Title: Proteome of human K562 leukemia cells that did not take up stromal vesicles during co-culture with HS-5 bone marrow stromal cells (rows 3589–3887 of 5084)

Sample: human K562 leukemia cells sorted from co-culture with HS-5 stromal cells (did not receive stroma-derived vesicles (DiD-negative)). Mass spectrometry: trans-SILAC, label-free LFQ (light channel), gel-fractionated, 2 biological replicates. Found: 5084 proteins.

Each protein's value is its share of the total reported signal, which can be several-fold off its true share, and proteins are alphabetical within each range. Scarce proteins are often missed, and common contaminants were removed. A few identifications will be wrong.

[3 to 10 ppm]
A0A1W2PRB8 (Cofactor required for Sp1 transcriptional activation subunit 6); ABHD10 (Palmitoyl-protein thioesterase ABHD10, mitochondrial); ABRAXAS2 (BRISC complex subunit Abraxas 2); ACTR10 (Actin-related protein 10); ACYP1 (Acylphosphatase-1); ADAM17 (Disintegrin and metalloproteinase domain-containing protein 17); ALAD (Delta-aminolevulinic acid dehydratase); ALKBH6 (Probable RNA/DNA demethylase ALKBH6).
ANKRD27 (Ankyrin repeat domain-containing protein 27); APIP (Methylthioribulose-1-phosphate dehydratase); APOL2 (Apolipoprotein L2); ARFRP1 (ADP-ribosylation factor-related protein 1); ARMC10 (Armadillo repeat-containing protein 10); ASL (Argininosuccinate lyase); ATP2C1 (Calcium-transporting ATPase type 2C member 1); ATRIP (ATR-interacting protein).
B3GAT3 (Galactosylgalactosylxylosylprotein 3-beta-glucuronosyltransferase 3); B3GLCT (Beta-1,3-glucosyltransferase); B4GALT3 (Beta-1,4-galactosyltransferase 3); BCKDHA (2-oxoisovalerate dehydrogenase subunit alpha, mitochondrial); BCKDK (Branched-chain alpha-ketoacid dehydrogenase kinase); BICD2 (Protein bicaudal D homolog 2); BLTP3A (Bridge-like lipid transfer protein family member 3A); BRAP (BRCA1-associated protein).
BRD2 (Bromodomain-containing protein 2); BTBD1 (BTB/POZ domain-containing protein 1); C11orf68 (UPF0696 protein C11orf68); C12orf57 (Protein C10); C17orf75 (Protein Njmu-R1); CASP2 (Caspase-2); CBX8 (Chromobox protein homolog 8); CC2D1A (Coiled-coil and C2 domain-containing protein 1A).
CCDC93 (Coiled-coil domain-containing protein 93); CCNL1 (Cyclin-L1); CCNL2 (Cyclin-L2); CCZ1/CCZ1B (Vacuolar fusion protein CCZ1 homolog); CD46 (Membrane cofactor protein); CDCP1 (CUB domain-containing protein 1); CDKN2AIP (CDKN2A-interacting protein); CEBPZOS (Protein CEBPZOS).
CEP76 (Centrosomal protein of 76 kDa); CHMP6 (Charged multivesicular body protein 6); CHMP7 (Charged multivesicular body protein 7); CIAO2A (Cytosolic iron-sulfur assembly component 2A); CIAO2B (Cytosolic iron-sulfur assembly component 2B); CLCN5 (H(+)/Cl(-) exchange transporter 5); COG2 (Conserved oligomeric Golgi complex subunit 2); CPQ (Carboxypeptidase Q).
CSTF2 (Cleavage stimulation factor subunit 2); CT45A10/CT45A2/CT45A9/… (Cancer/testis antigen family 45 member A10); CYFIP2 (Cytoplasmic FMR1-interacting protein 2); DDAH2 (Putative hydrolase DDAH2); DDX59 (Probable ATP-dependent RNA helicase DDX59); DENR (Density-regulated protein); DESI1 (Desumoylating isopeptidase 1); DGAT1 (Diacylglycerol O-acyltransferase 1).
DGCR8 (Microprocessor complex subunit DGCR8); DHRS7B (Dehydrogenase/reductase SDR family member 7B); DMXL1 (DmX-like protein 1); DNAJB4 (DnaJ homolog subfamily B member 4); DPH2 (2-(3-amino-3-carboxypropyl)histidine synthase subunit 2); DSG2 (Desmoglein-2); DUSP23 (Dual specificity protein phosphatase 23); DYNC2I2 (Cytoplasmic dynein 2 intermediate chain 2).
EFR3A (Protein EFR3 homolog A); EIF1B (Eukaryotic translation initiation factor 1b); ELOVL7 (Very long chain fatty acid elongase 7); EPHB4 (Ephrin type-B receptor 4); ERLEC1 (Endoplasmic reticulum lectin 1); ERMAP (Erythroid membrane-associated protein); ERVK3-1 (Endogenous retrovirus group K3 member 1); ESPL1 (Separin).
EXOC3L2 (Exocyst complex component 3-like protein 2); F11R (Junctional adhesion molecule A); FAM120B (Constitutive coactivator of peroxisome proliferator-activated receptor gamma); FBXL20 (F-box/LRR-repeat protein 20); FBXO9 (F-box only protein 9); FCF1 (rRNA-processing protein FCF1 homolog); FCHO1 (F-BAR domain only protein 1); FEZ2 (Fasciculation and elongation protein zeta-2).
FHIP2A (FHF complex subunit HOOK interacting protein 2A); FIP1L1 (Pre-mRNA 3'-end-processing factor FIP1); FKBP15 (FK506-binding protein 15); FN3K (Fructosamine-3-kinase); FNIP1 (Folliculin-interacting protein 1); GABPB1 (GA-binding protein subunit beta-1); GALNT10 (Polypeptide N-acetylgalactosaminyltransferase 10); GAN (Gigaxonin).
GGT7 (Glutathione hydrolase 7); GHDC (GH3 domain-containing protein); GINS1 (DNA replication complex GINS protein PSF1); GLB1L2 (Beta-galactosidase-1-like protein 2); GLUL (Glutamine synthetase); GMEB1 (Glucocorticoid modulatory element-binding protein 1); GOSR1 (Golgi SNAP receptor complex member 1); GOSR2 (Golgi SNAP receptor complex member 2).
GP1BB (Platelet glycoprotein Ib beta chain); GPATCH4 (G patch domain-containing protein 4); GRAP2 (GRB2-related adapter protein 2); GSK3B (Glycogen synthase kinase-3 beta); GSTM4/GSTM1 (Glutathione S-transferase Mu 4); HAUS6 (HAUS augmin-like complex subunit 6); HDHD2 (Haloacid dehalogenase-like hydrolase domain-containing protein 2); HEATR6 (HEAT repeat-containing protein 6).
HECTD1 (E3 ubiquitin-protein ligase HECTD1); HPS6 (BLOC-2 complex member HPS6); HSF1 (Heat shock factor protein 1); HSPG2 (Basement membrane-specific heparan sulfate proteoglycan core protein); IFT80/TRIM59 (Intraflagellar transport protein 80 homolog); INTS10 (Integrator complex subunit 10); INTS6 (Integrator complex subunit 6); KCNH2 (Voltage-gated inwardly rectifying potassium channel KCNH2).
KDM5B (Lysine-specific demethylase 5B); KIF21A (Kinesin-like protein KIF21A); KLC2 (Kinesin light chain 2); KNSTRN (Small kinetochore-associated protein); LAMB1 (Laminin subunit beta-1); LMBR1 (Limb region 1 protein homolog); LRPAP1 (Alpha-2-macroglobulin receptor-associated protein); LRRC14 (Leucine-rich repeat-containing protein 14).
LRRC8E (Volume-regulated anion channel subunit LRRC8E); LZTR1 (Leucine-zipper-like transcriptional regulator 1); MALSU1 (Mitochondrial assembly of ribosomal large subunit protein 1); MAN1A2 (Mannosyl-oligosaccharide 1,2-alpha-mannosidase IB); MANBA (Beta-mannosidase); MAP2K5 (Dual specificity mitogen-activated protein kinase kinase 5); MBOAT1 (Membrane-bound glycerophospholipid O-acyltransferase 1); MDC1 (Mediator of DNA damage checkpoint protein 1).
MED18 (Mediator of RNA polymerase II transcription subunit 18); MEN1 (Menin); MESD (LRP chaperone MESD); MFN1 (Mitofusin-1); MFSD11 (UNC93-like protein MFSD11); MICU1 (Calcium uptake protein 1, mitochondrial); MICU2 (Calcium uptake protein 2, mitochondrial); MIS18A (Protein Mis18-alpha).
MKKS (Alternative protein MKKS); MRM1 (rRNA methyltransferase 1, mitochondrial); MRPL33 (Large ribosomal subunit protein bL33m); MRS2 (Magnesium transporter MRS2 homolog, mitochondrial); MT-ATP8 (ATP synthase F(0) complex subunit 8); MTCL2 (Microtubule cross-linking factor 2); NAGK (N-acetyl-D-glucosamine kinase); NARF (Nuclear prelamin A recognition factor).
NDUFAF1 (Complex I intermediate-associated protein 30, mitochondrial); NDUFAF6 (NADH dehydrogenase (ubiquinone) complex I, assembly factor 6); NDUFAF7 (Protein arginine methyltransferase NDUFAF7, mitochondrial); NDUFS5 (NADH dehydrogenase [ubiquinone] iron-sulfur protein 5); NECAP2 (Adaptin ear-binding coat-associated protein 2); NHLRC2 (NHL repeat-containing protein 2); NHP2 (H/ACA ribonucleoprotein complex subunit 2); NMI (N-myc-interactor).
NMU (Neuromedin-U); NOMO1 (BOS complex subunit NOMO1); NOSTRIN (Nostrin); NSUN4 (5-cytosine rRNA methyltransferase NSUN4); NT5DC3 (5'-nucleotidase domain-containing protein 3); NUBP1 (Cytosolic Fe-S cluster assembly factor NUBP1); NUDT12 (NAD-capped RNA hydrolase NUDT12); NUDT16 (U8 snoRNA-decapping enzyme).
ORMDL1 (ORM1-like protein 1); OTUD4 (OTU domain-containing protein 4); PACS1 (Phosphofurin acidic cluster sorting protein 1); PAN2 (PAN2-PAN3 deadenylation complex catalytic subunit PAN2); PARG (Poly(ADP-ribose) glycohydrolase); PCCA (Propionyl-CoA carboxylase alpha chain, mitochondrial); PCCB (Propionyl-CoA carboxylase beta chain, mitochondrial); PCYT1A (Choline-phosphate cytidylyltransferase A).
PDCD4 (Programmed cell death protein 4); PDPK1/PDPK2P (3-phosphoinositide-dependent protein kinase 1); PEA15 (Astrocytic phosphoprotein PEA-15); PGGT1B (Geranylgeranyl transferase type-1 subunit beta); PGPEP1 (Pyroglutamyl-peptidase 1); PHF8 (Histone lysine demethylase PHF8); PIH1D1 (PIH1 domain-containing protein 1); PIK3R1 (Phosphatidylinositol 3-kinase regulatory subunit alpha).
PLCB3 (1-phosphatidylinositol 4,5-bisphosphate phosphodiesterase beta-3); PLSCR1 (Phospholipid scramblase 1); PNPO (Pyridoxine-5'-phosphate oxidase); POFUT2 (GDP-fucose protein O-fucosyltransferase 2); POLE2 (DNA polymerase epsilon subunit 2); POLR2D (DNA-directed RNA polymerase II subunit RPB4); POLR3H (DNA-directed RNA polymerase III subunit RPC8); POMK (Protein O-mannose kinase).
PON2 (Serum paraoxonase/arylesterase 2); POTEE/POTEF/POTEI (POTE ankyrin domain family member E); PPM1B (Protein phosphatase 1B); PPM1H (Protein phosphatase 1H); PPP1R12A (Protein phosphatase 1 regulatory subunit 12A); PPP3CC (Serine/threonine-protein phosphatase 2B catalytic subunit gamma isoform); PPP4R2 (Serine/threonine-protein phosphatase 4 regulatory subunit 2); PRC1 (Protein regulator of cytokinesis 1).
PRKAB1 (5'-AMP-activated protein kinase subunit beta-1); PRMT7 (Protein arginine N-methyltransferase 7); PRUNE1 (Exopolyphosphatase PRUNE1); PSD4 (PH and SEC7 domain-containing protein 4); PSEN2 (Presenilin-2); PTPN12 (Tyrosine-protein phosphatase non-receptor type 12); PTPRA (Receptor-type tyrosine-protein phosphatase alpha); PTPRJ (Receptor-type tyrosine-protein phosphatase eta).
PUS7L (Pseudouridylate synthase PUS7L); PXMP2 (Peroxisomal membrane protein 2); QTRT1 (Queuine tRNA-ribosyltransferase catalytic subunit 1); RAB23 (Ras-related protein Rab-23); RABEPK (Rab9 effector protein with kelch motifs); RAD18 (E3 ubiquitin-protein ligase RAD18); RAD51 (DNA repair protein RAD51 homolog 1); RAD54B (DNA repair and recombination protein RAD54B).
RAF1 (RAF proto-oncogene serine/threonine-protein kinase); RASA2 (Ras GTPase-activating protein 2); RASA3 (Ras GTPase-activating protein 3); RBM42 (RNA-binding protein 42); RCE1 (CAAX prenyl protease 2); RECQL5 (ATP-dependent DNA helicase Q5); RFK (Riboflavin kinase); RFWD3 (E3 ubiquitin-protein ligase RFWD3).
RHBDD2 (Rhomboid domain-containing protein 2); RIOX1 (Ribosomal oxygenase 1); RMC1 (Regulator of MON1-CCZ1 complex); RNF114 (E3 ubiquitin-protein ligase RNF114); RNF123 (E3 ubiquitin-protein ligase RNF123); ROR2 (Tyrosine-protein kinase transmembrane receptor ROR2); RPRD1A (Regulation of nuclear pre-mRNA domain-containing protein 1A); RPS29 (Small ribosomal subunit protein uS14).
RPS6KB1 (Ribosomal protein S6 kinase beta-1); RUNX1 (Runt-related transcription factor 1); RXRB (Retinoic acid receptor RXR-beta); RXYLT1 (Ribitol-5-phosphate xylosyltransferase 1); SCLY (Selenocysteine lyase); SCO2 (Protein SCO2 homolog, mitochondrial); SEC61G (Protein transport protein Sec61 subunit gamma); SELENOO (Protein adenylyltransferase SelO, mitochondrial).
SIRT1 (NAD-dependent protein deacetylase sirtuin-1); SLC18B1 (MFS-type transporter SLC18B1); SLC19A2 (Thiamine transporter 1); SLC25A15 (Mitochondrial ornithine transporter 1); SLC38A10 (Solute carrier family 38 member 10); SLC38A7 (Sodium-coupled neutral amino acid transporter 7); SLC38A9 (Neutral amino acid transporter 9); SLC39A10 (Zinc transporter ZIP10).
SLC4A1AP (Kanadaptin); SLX9 (Ribosome biogenesis protein SLX9 homolog); SMAD2 (Mothers against decapentaplegic homolog 2); SMAD3 (Mothers against decapentaplegic homolog 3); SMARCAL1 (SWI/SNF-related matrix-associated actin-dependent regulator of chromatin subfamily A-like protein 1); SMG5 (Nonsense-mediated mRNA decay factor SMG5); SMG7 (Nonsense-mediated mRNA decay factor SMG7); SNAPIN (SNARE-associated protein Snapin).
SNX15 (Sorting nexin-15); SPG21 (Maspardin); SPPL2A (Signal peptide peptidase-like 2A); SRPK2 (SRSF protein kinase 2); SSU72 (RNA polymerase II subunit A C-terminal domain phosphatase SSU72); STRN3 (Striatin-3); STX18 (Syntaxin-18); STX3 (Syntaxin-3).
SUPT4H1 (Transcription elongation factor SPT4); TACC3 (Transforming acidic coiled-coil-containing protein 3); TBC1D24 (TBC1 domain family member 24); TEAD4/TEAD1/TEAD3 (Transcriptional enhancer factor TEF-3); TMEM106B (Transmembrane protein 106B); TMEM222 (Transmembrane protein 222); TMEM223 (Transmembrane protein 223); TMEM258 (Dolichyl-diphosphooligosaccharide--protein glycosyltransferase subunit TMEM258).
TMEM38B (Trimeric intracellular cation channel type B); TMUB1 (Transmembrane and ubiquitin-like domain-containing protein 1); TNFAIP2 (Tumor necrosis factor alpha-induced protein 2); TRIM65 (E3 ubiquitin-protein ligase TRIM65); TRIP10 (Cdc42-interacting protein 4); TTC7B (Tetratricopeptide repeat protein 7B); TTC9C (Tetratricopeptide repeat protein 9C); TUBGCP5 (Gamma-tubulin complex component 5).
UBAP2 (Ubiquitin-associated protein 2); UBE2Z (Ubiquitin-conjugating enzyme E2 Z); UBFD1 (Ubiquitin domain-containing protein UBFD1); UBXN7 (UBX domain-containing protein 7); USP16 (Ubiquitin carboxyl-terminal hydrolase 16); USP22 (Ubiquitin carboxyl-terminal hydrolase 22); USP28 (Ubiquitin carboxyl-terminal hydrolase 28); USP29 (Ubiquitin carboxyl-terminal hydrolase 29).
USP3 (Ubiquitin carboxyl-terminal hydrolase 3); USP8 (Ubiquitin carboxyl-terminal hydrolase 8); VPS13A (Intermembrane lipid transfer protein VPS13A); VPS13D (Intermembrane lipid transfer protein VPS13D); VPS41 (Vacuolar protein sorting-associated protein 41 homolog); VPS4B (Vacuolar protein sorting-associated protein 4B); VTI1A (Vesicle transport through interaction with t-SNAREs homolog 1A); WDR11 (WD repeat-containing protein 11).
WDR89 (WD repeat-containing protein 89); XXYLT1 (Xyloside xylosyltransferase 1); YIPF4 (Protein YIPF4); YY1 (Transcriptional repressor protein YY1); ZC3H14 (Zinc finger CCCH domain-containing protein 14); ZC3H18 (Zinc finger CCCH domain-containing protein 18); ZCCHC3 (Zinc finger CCHC domain-containing protein 3); ZFHX4 (Zinc finger homeobox protein 4).
ZMYM1 (Zinc finger MYM-type protein 1); ZNF638 (Zinc finger protein 638); ZNFX1 (NFX1-type zinc finger-containing protein 1).